Sus scrofa H3C1, Histone H2A/H2B/H3 domain-containing protein

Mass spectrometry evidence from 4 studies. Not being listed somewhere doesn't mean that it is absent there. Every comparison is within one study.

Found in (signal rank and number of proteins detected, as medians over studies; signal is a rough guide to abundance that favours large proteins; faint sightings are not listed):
- lung — #24 of 6100 (1 study)
- pancreatic ductal organoids — #1000 of 8300 (1 study)
- liver — #710 of 1900 (1 study)
- pancreas — #1900 of 6900 (1 study)